Importin-11 (IPO11) in Homo sapiens (entries 1 to 282 of 565)

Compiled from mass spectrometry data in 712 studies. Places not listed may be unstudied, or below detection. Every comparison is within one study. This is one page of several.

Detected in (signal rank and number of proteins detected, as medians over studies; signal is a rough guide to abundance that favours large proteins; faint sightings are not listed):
  GSC456 glioblastoma stem cells  #930 of 7000 (1 study)
  MUTZ-3 cells  #780 of 4200 (1 study)
  PEO1 cells  #1000 of 6300 (1 study)
  NCI-H929 cells  #1200 of 8500 (1 study)
  blood  #770 of 3400 (1 study)
  OCI-Ly1 cells  #1200 of 7900 (1 study)
  CHME3 cells  #870 of 3800 (1 study)
  HEK293T cells (Homo sapiens with Severe acute respiratory syndrome coronavirus 2)  #1100 of 5200 (1 study)
  LGG275 astrocytoma cells  #1100 of 5300 (1 study)
  low-grade serous ovarian cancer cells  #910 of 3400 (1 study)
  JJN-3 cells  #1500 of 8400 (1 study)
  OV81.2 cells  #1400 of 7200 (1 study)
  cultured breast cell line  #1400 of 6900 (1 study)
  MEL202 R625G-DEG cells  #1500 of 7900 (1 study)
  SK-MEL-28 cells  #1700 of 11000 (1 study)
  HCT-15 cells  #1200 of 5400 (1 study)
  H460 cells  #1400 of 6500 (1 study)
  JeKo-1 cells  #1300 of 5500 (1 study)
  iPS cells  #1100 of 3800 (4 studies, 800 to 2700)
  lentoid bodies  #1600 of 8700 (1 study)
  prostate tumor orthograft (Homo sapiens with Mus musculus)  #980 of 3100 (1 study)
  MDA-MB-231-LM2 cells  #1300 of 5600 (1 study)
  LM2 cells  #1500 of 7400 (1 study)
  SaOS-2 cells  #1500 of 7000 (1 study)
  mammary xenograft tumor (Homo sapiens with Mus musculus)  #1700 of 8100 (1 study)
  HT-1080 cells  #1700 of 8200 (3 studies, 1400 to 2700)
  HMC3 cells  #1700 of 8200 (1 study)
  OECM-1 cells  #1600 of 6700 (1 study)
  143B cells  #1300 of 4500 (1 study)
  reticulocytes  #660 of 1200 (1 study)
  K562 cells  #1500 of 6000 (22 studies, middle half 1200 to 1900)
  A549 cells (Homo sapiens with Human adenovirus C serotype 5)  #1500 of 5600 (1 study)
  QH cells  #1200 of 3500 (1 study)
  embryonic stem cells  #1700 of 7200 (5 studies, 1500 to 4200)
  cultured cancer cells  #1800 of 8300 (1 study)
  RPE1 cells  #1200 of 3800 (2 studies, 950 to 1500)
  GAMG cells  #1700 of 7000 (2 studies, 1600 to 1800)
  LNCaP AI cells  #1700 of 6700 (1 study)
  lymphoma cell lines  #2000 of 9100 (1 study)
  testis  #1600 of 5700 (1 study)
  cervical squamous cell carcinoma cells  #1600 of 6300 (1 study)
  stem cell-derived cerebral organoids  #1600 of 5600 (1 study)
  T47D cells  #1600 of 5900 (3 studies, 1500 to 2400)
  GP2d cells  #1600 of 6200 (1 study)
  LS180 cells  #2200 of 11000 (1 study)
  kidney tubular epithelial cells  #2000 of 9200 (1 study)
  NCI-H1975 cells  #1900 of 7900 (1 study)
  HAP1 cells  #1800 of 7000 (12 studies, middle half 1400 to 2400)
  KBM-7 cells  #1900 of 7500 (1 study)
  bladder cancer cell lines  #1500 of 4900 (1 study)
  lens  #680 of 980 (1 study)
  induced pluripotent stem cells  #1900 of 7700 (14 studies, middle half 1500 to 2600)
  Flp-In 293 cells  #1900 of 7700 (1 study)
  EOL-1 cells  #1700 of 5900 (1 study)
  BLM cells  #2000 of 7700 (1 study)
  SCaBER cells  #1600 of 5400 (1 study)
  OE33 cells  #1500 of 4600 (2 studies, 1100 to 1900)
  TEX cells  #1900 of 6800 (1 study)
  KG-1 cells  #1800 of 6000 (1 study)
  KM12L4a cells  #1700 of 5600 (1 study)
  UT-7 cells  #1800 of 5900 (1 study)
  Merkel cell carcinoma xenograft tumor (Homo sapiens with Mus musculus)  #2400 of 11000 (1 study)
  SK-MEL-147 cells  #2100 of 8000 (1 study)
  MKN cells  #1100 of 2200 (1 study)
  PLB-985 cells  #1800 of 5900 (1 study)
  RERF-LC-KJ cells  #1300 of 3300 (1 study)
  SIG-M5 cells  #1800 of 5800 (1 study)
  HCT116 cells  #1800 of 5700 (28 studies, middle half 1500 to 2600)
  Flp-In T-REx 293 cells  #2200 of 8300 (1 study)
  NALM-6 cells  #2200 of 8100 (1 study)
  SNU-C5 cells (Homo sapiens with Escherichia coli)  #2300 of 9100 (1 study)
  iPSC-derived cardiomyocyte differentiation culture  #1600 of 4400 (1 study)
  SW1990 cells  #2000 of 7000 (1 study)
  cancer cell lines  #2000 of 6900 (2 studies, 1900 to 2200)
  A1847 cells  #1600 of 4400 (1 study)
  MIA PaCa-2 cells  #1900 of 6100 (8 studies, middle half 1600 to 2600)
  MCF7 and T47D cells  #2200 of 7400 (1 study)
  RKO cells  #1900 of 5900 (7 studies, 1500 to 2600)
  left ventricle myocardium  #1300 of 2700 (1 study)
  Ewing sarcoma cells  #2200 of 7300 (1 study)
  A549 cells (Homo sapiens with Influenza B virus)  #1900 of 5300 (1 study)
  SNU-C5 cells  #2300 of 8000 (1 study)
  U-87 MG cells  #2200 of 7400 (3 studies, 1100 to 3800)
  DLD-1 cells  #1900 of 5600 (6 studies, 1700 to 2900)
  Huh7 xenograft tumor (Homo sapiens with Mus musculus)  #1700 of 4400 (1 study)
  T-REx-293 cells  #2200 of 7100 (2 studies, 1300 to 3100)
  SNU-423 cells  #2100 of 6600 (1 study)
  renal proximal tubular epithelial cells (Homo sapiens with BK polyomavirus)  #2300 of 7500 (1 study)
  imBMEP-A cells  #1500 of 3500 (1 study)
  293T cells (Homo sapiens with Severe acute respiratory syndrome coronavirus 2)  #2300 of 7600 (1 study)
  glioblastoma cells  #2200 of 7200 (3 studies, 2100 to 3900)
  colon cancer cells  #2000 of 6100 (1 study)
  HL-60 cells  #2000 of 5700 (3 studies, 2000 to 2400)
  LM3 cells  #1900 of 5300 (1 study)
  hematopoietic stem cells  #1500 of 3500 (1 study)
  A2780 cells  #2200 of 7300 (3 studies, 1500 to 3000)
  pancreatic cancer cells  #2200 of 7000 (2 studies, 1600 to 2800)
  MRC-5 cells  #2000 of 5900 (1 study)
  RS4;11 cells  #2000 of 5800 (1 study)
  HEL92.1.7 cells  #2000 of 5800 (1 study)
  urothelial cells (Homo sapiens with BK polyomavirus)  #2300 of 7500 (1 study)
  NT2-D1 cells  #1900 of 4800 (1 study)
  lymphoblastoid cells  #1600 of 3600 (2 studies, 1400 to 1800)
  LNCaP cells  #2100 of 6300 (5 studies, 1300 to 2900)
  MOLT-4 cells  #2100 of 6100 (1 study)
  MDA-MB-231 cells  #1900 of 5100 (25 studies, middle half 1500 to 2300)
  urothelial cells  #2400 of 7500 (1 study)
  organotypic epidermis  #2200 of 6700 (1 study)
  differentiated neural progenitor cells  #2100 of 5900 (1 study)
  H4 neuroglioma cells  #1600 of 3500 (1 study)
  SKM-1 cells  #2100 of 6000 (1 study)
  hTERT RPE-1 cells  #2300 of 7100 (3 studies, 1700 to 2300)
  ME-1 cells  #2100 of 5800 (1 study)
  SK-MEL-239 cells  #1900 of 4700 (1 study)
  HEK293 cells  #2200 of 6400 (41 studies, middle half 1600 to 2900)
  SK-MEL-2 cells  #2200 of 6600 (1 study)
  BxPC-3 cells  #1600 of 3400 (2 studies)
  SKOV3-IP1 cells  #2200 of 6300 (1 study)
  SEM cells  #2500 of 8100 (1 study)
  liver sinusoidal endothelial cells  #2300 of 6800 (1 study)
  Ramos cells  #2300 of 6600 (3 studies, 2200 to 2500)
  Jurkat cells  #2300 of 6500 (13 studies, middle half 2000 to 2400)
  MOLM-13 cells  #2100 of 5800 (3 studies, 1600 to 3300)
  iPSC-derived cardiac cells  #2300 of 6800 (1 study)
  HEK293T cells  #2100 of 5600 (40 studies, middle half 1500 to 2500)
  NB4 cells  #2200 of 6000 (1 study)
  293T cells  #2100 of 5400 (2 studies, 1800 to 2300)
  LUHMES cells  #1900 of 4700 (2 studies, 1700 to 2200)
  MRC-5 cells (Homo sapiens with Simian adenovirus Y25 with Severe acute respiratory syndrome coronavirus 2)  #2200 of 5900 (1 study)
  H1792 cells  #1500 of 2900 (1 study)
  pancreatic stellate cells  #1800 of 4200 (1 study)
  HPAC cells  #2200 of 6100 (1 study)
  U1 cells (Homo sapiens with Human immunodeficiency virus 1)  #2300 of 6400 (1 study)
  A549 cells (Homo sapiens with Simian adenovirus Y25 with Severe acute respiratory syndrome coronavirus 2)  #2300 of 6400 (1 study)
  MCF-7 cells  #2400 of 6900 (15 studies, middle half 1800 to 2800)
  UM-UC-3 cells  #2100 of 5200 (1 study)
  U937 cells  #2200 of 5800 (5 studies, 1900 to 2300)
  KG-1a cells  #2200 of 6000 (1 study)
  renal proximal tubular epithelial cells  #2500 of 7500 (1 study)
  VCaP cells  #2300 of 6300 (2 studies, 1200 to 3300)
  H1299 cells  #2500 of 7500 (2 studies, 2300 to 2700)
  iPSC-derived astrocytes (Homo sapiens with JC polyomavirus)  #2500 of 7600 (1 study)
  HEK293 Flp-In cells  #2600 of 8400 (1 study)
  OVCAR-8 cells  #2300 of 6300 (2 studies, 2100 to 2500)
  OCI-AML5 cells  #2200 of 5900 (1 study)
  A549 cells (Homo sapiens with Influenza A virus)  #2400 of 7100 (4 studies, 2000 to 3600)
  ChiPS4 cells  #1800 of 3900 (1 study)
  A375 cells  #2200 of 5900 (12 studies, middle half 2000 to 2800)
  SK-N-BE(2) cells  #2300 of 6600 (2 studies, 2300 to 2400)
  iPSC-derived myoblasts  #2200 of 5700 (1 study)
  Kasumi-1 cells  #2000 of 4500 (3 studies, 1800 to 2300)
  Caco-2 cells (Homo sapiens with Severe acute respiratory syndrome coronavirus 2)  #2300 of 5900 (2 studies, 2100 to 2400)
  Calu-3 cells (Homo sapiens with Severe acute respiratory syndrome coronavirus 2)  #2500 of 7400 (4 studies, 2300 to 3400)
  acute myeloid leukemia cells  #1900 of 4300 (1 study)
  SD-1 cells  #2200 of 5700 (1 study)
  Caco-2 cells  #2100 of 4900 (6 studies, 810 to 3300)
  A673 cells  #2300 of 5900 (2 studies, 1100 to 3500)
  LPS141 cells  #2400 of 6600 (1 study)
  placenta barrier model  #2500 of 7000 (1 study)
  SK-BR-3 cells  #2000 of 4400 (2 studies, 1800 to 2200)
  mesangial cells  #2500 of 6800 (1 study)
  LS1034 cells  #2700 of 7900 (1 study)
  cardiac organoids  #2200 of 5200 (2 studies, 1700 to 2700)
  ovarian clear cell carcinoma cells  #2400 of 6100 (1 study)
  HEK293A cells  #2000 of 4400 (1 study)
  Huh1 cells  #2300 of 5900 (2 studies, 680 to 4000)
  NB1 cells  #2800 of 8300 (2 studies, 2200 to 3400)
  dermal microvascular endothelial cells  #2400 of 6500 (1 study)
  MM6 cells  #2300 of 5900 (1 study)
  Mono-Mac-6 cells  #2400 of 6000 (1 study)
  iPSC-derived macrophages  #2900 of 9100 (1 study)
  SUM159PT cells  #2300 of 5600 (5 studies, 1600 to 3400)
  ML-2 cells  #2300 of 5800 (1 study)
  colorectal cancer organoids  #2400 of 6300 (2 studies, 2400 to 2500)
  U2OS cells  #2200 of 5200 (18 studies, middle half 1700 to 2700)
  N/TERT keratinocytes  #2100 of 4700 (1 study)
  KM12SM cells  #2500 of 6700 (1 study)
  PL-21 cells  #2300 of 5700 (1 study)
  MM.1S cells  #2600 of 6800 (5 studies, 1900 to 4600)
  osteosarcoma cells  #2600 of 7100 (1 study)
  head and neck squamous cell carcinoma tumor  #3000 of 9200 (1 study)
  bone marrow mesenchymal stromal cells  #2400 of 5800 (1 study)
  WPMY-1 cells  #1700 of 3100 (1 study)
  OCI-AML3 cells  #2100 of 4300 (3 studies, 1400 to 2500)
  hESC-derived organoids  #2700 of 7200 (1 study)
  cerebral organoids  #2600 of 6800 (5 studies, 2300 to 3600)
  A431 cells  #2800 of 7900 (3 studies, 2500 to 5300)
  SK-N-BE(2) cells (Homo sapiens with Human alphaherpesvirus 3)  #2400 of 5600 (1 study)
  WaGa cells (Homo sapiens with Merkel cell polyomavirus)  #2000 of 4200 (1 study)
  cortical organoids  #2200 of 4800 (3 studies, 1600 to 3700)
  Panc 10.05 cells  #2300 of 5500 (1 study)
  A375R cells  #2400 of 5600 (1 study)
  pluripotent stem cells  #2400 of 5600 (1 study)
  MKL-1 cells (Homo sapiens with Merkel cell polyomavirus)  #2000 of 3900 (1 study)
  trophectoderm-like cells  #3000 of 8600 (1 study)
  EBC-1 cells  #2700 of 7100 (1 study)
  MDA-MB-468 cells  #2500 of 6200 (4 studies, 1800 to 3100)
  fibroblasts (Homo sapiens with Murine respirovirus)  #2700 of 7300 (1 study)
  NCI-H660 cells  #3100 of 9500 (1 study)
  pancreatic neuroendocrine neoplasm  #2700 of 7000 (1 study)
  HFF-1 cells  #2300 of 5400 (3 studies, 2300 to 4100)
  tumor pericytes  #2400 of 5600 (1 study)
  SET-2 cells  #2500 of 5900 (1 study)
  OCI-AML2 cells  #2300 of 5200 (2 studies, 2300 to 2400)
  MFM223 and MDA-MB-231 cells  #2700 of 6900 (1 study)
  HPNE cells  #2300 of 4900 (1 study)
  synovial fibroblasts  #2500 of 6000 (1 study)
  1BR3-hTERT cells  #2800 of 7400 (1 study)
  EA.hy926 cells  #2900 of 7900 (2 studies, 2600 to 3200)
  Hep3B2.1-7 cells  #2600 of 6600 (1 study)
  T24 cells  #2900 of 7700 (2 studies, 2100 to 3600)
  HPAF-II cells  #2300 of 4900 (1 study)
  HaCaT cells  #3000 of 8400 (3 studies, 2100 to 3700)
  iPSC-derived retinal pigment epithelium  #2900 of 7600 (1 study)
  T-ALL cells  #2900 of 7500 (1 study)
  OVCAR-3 cells  #3100 of 8700 (2 studies, 2900 to 3300)
  SCC61 cells  #1900 of 3300 (1 study)
  PANC-1 cells  #2900 of 7800 (3 studies, 1900 to 3600)
  Ewing sarcoma xenograft tumors (Homo sapiens with Mus musculus)  #2500 of 5600 (1 study)
  meibomian gland carcinoma cells  #2000 of 3800 (1 study)
  sperm  #2700 of 6800 (2 studies, 2300 to 3100)
  iPSC-derived neuronal cells  #2900 of 7600 (1 study)
  Huh7 cells  #2900 of 7400 (6 studies, 1800 to 3500)
  colon goblet cells  #2700 of 6800 (1 study)
  Mast97 cells  #3100 of 8700 (1 study)
  MNT-1 cells  #2600 of 5800 (2 studies, 1400 to 3700)
  JSQ-3 cells  #1900 of 3300 (1 study)
  neural stem cells  #3100 of 8400 (2 studies, 2400 to 3800)
  U251 cells  #2800 of 6600 (2 studies, 2200 to 3400)
  iPSC-derived midbrain progenitor cells  #2800 of 6700 (1 study)
  RT-112 cells  #1700 of 2600 (1 study)
  SQ20B cells  #1900 of 3200 (1 study)
  NCI-H2030 cells  #2600 of 5600 (2 studies, 2400 to 2800)
  Huh7 cells (Homo sapiens with Severe acute respiratory syndrome coronavirus 2)  #3000 of 7600 (1 study)
  HFF-1 cells (Homo sapiens with Human betaherpesvirus 5)  #2500 of 5100 (1 study)
  A549-hACE2 cells (Homo sapiens with Severe acute respiratory syndrome coronavirus 2)  #2800 of 6700 (1 study)
  C-28/I2 cells  #2100 of 3800 (1 study)
  SW1463 cells  #3200 of 8600 (1 study)
  foreskin fibroblasts  #2900 of 7200 (1 study)
  iPSC-derived neural cells  #3200 of 8300 (1 study)
  MAST109 cells  #3200 of 8700 (1 study)
  KCNR cells  #3300 of 8700 (1 study)
  trophoblast stem cells  #2500 of 5200 (2 studies, 2000 to 3100)
  T2 cells  #2400 of 4700 (1 study)
  HGEK-16 gingival keratinocytes (Homo sapiens with Aggregatibacter aphrophilus)  #2000 of 3300 (1 study)
  iPSC-derived endothelial cells  #2900 of 6700 (1 study)
  A549 cells  #2900 of 6900 (21 studies, middle half 2300 to 3300)
  giant cell tumor of bone cells  #3000 of 7000 (1 study)
  NCI-H1568 cells  #3000 of 7200 (1 study)
  BJ-5ta cells  #2900 of 6400 (1 study)
  BT-549 cells  #3000 of 7000 (3 studies, 1500 to 3400)
  MelJuSo cells  #2500 of 5000 (2 studies, 1900 to 3200)
  prostate cancer organoids  #3000 of 7100 (1 study)
  HFFF2 cells (Homo sapiens with Human betaherpesvirus 5)  #3000 of 6800 (1 study)
  A549-ACE2 cells (Homo sapiens with Severe acute respiratory syndrome-related coronavirus)  #2700 of 5700 (1 study)
  Huh7 cells (Homo sapiens with MERS coronavirus)  #3000 of 6900 (1 study)
  A549-hACE2 cells  #2900 of 6700 (1 study)
  keratinocytes  #2300 of 4200 (1 study)
  HCCLM3 cells  #2800 of 5800 (1 study)
  BE(2)-C cells  #2700 of 5400 (2 studies, 2200 to 3200)
  diffuse intrinsic pontine glioma cells  #2300 of 4100 (1 study)
  endothelial cells  #2400 of 4300 (1 study)
  umbilical vein endothelial cells  #2600 of 5200 (3 studies, 1800 to 2800)
  SW480 cells  #3100 of 7400 (6 studies, 2700 to 4100)
  SW620 cells  #3000 of 6800 (3 studies, 2900 to 3000)
  LS174T cells  #2800 of 6000 (1 study)
  melanoma  #3200 of 7400 (2 studies, 1900 to 4500)
  IMR-90 cells  #3200 of 7500 (1 study)
  HGEK-16 gingival keratinocytes (Homo sapiens with Aggregatibacter actinomycetemcomitans)  #2100 of 3300 (1 study)
  PC-3 cells  #2900 of 6000 (8 studies, middle half 2600 to 3100)
  SiHa cells (Homo sapiens with Human papillomavirus type 16)  #2300 of 3900 (1 study)
  Calu-3 cells  #3200 of 7400 (2 studies, 3100 to 3400)
  A549-ACE2 cells (Homo sapiens with Severe acute respiratory syndrome coronavirus 2)  #2800 of 5700 (3 studies, 1200 to 3900)
  Capan-2 cells  #2600 of 4900 (1 study)
  induced neurons  #3300 of 7600 (3 studies, 3200 to 4800)
  AsPC-1 cells  #3100 of 6700 (1 study)
  TIG-3 cells  #3100 of 6700 (1 study)
  embryoid bodies  #3200 of 7200 (1 study)
  PEER cells  #2200 of 3400 (1 study)
  D283 Med cells  #3700 of 9600 (1 study)
  heart left ventricle  #3100 of 6800 (2 studies, 2600 to 3700)
  MV4-11 cells  #3000 of 6300 (6 studies, 1800 to 4300)